# Drosophila melanogaster SD04017p (Dmel\CG1902) [Q7K1M4]

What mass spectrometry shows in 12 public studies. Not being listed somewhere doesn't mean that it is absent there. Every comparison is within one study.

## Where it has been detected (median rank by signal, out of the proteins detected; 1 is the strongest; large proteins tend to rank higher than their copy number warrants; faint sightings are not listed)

testis | #730 of 5700 (1 study)
larva | #990 of 5100 (2 studies, 960 to 1000)
prepupa | #1300 of 6900 (1 study)
flight muscle | #820 of 2200 (1 study)
head | #1300 of 5100 (2 studies, 1100 to 1400)
midgut | #790 of 1900 (2 studies, 770 to 820)
S2 cells (Drosophila melanogaster with Cricket paralysis virus) | #740 of 1400 (1 study)
whole body | #1300 of 4300 (2 studies, 760 to 1900)
S2 cells | #780 of 1400 (1 study)
male accessory gland | #1000 of 1500 (1 study)

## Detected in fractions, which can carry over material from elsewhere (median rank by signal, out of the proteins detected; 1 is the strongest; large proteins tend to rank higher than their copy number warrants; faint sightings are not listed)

L2-4 cells, cytoplasm | #400 of 3300 (1 study)
L2-4 cells, membranes | #790 of 3900 (1 study)
L2-4 cells, soluble nuclear extract | #900 of 3800 (1 study)
L2-4 cells, chromatin | #930 of 3400 (1 study)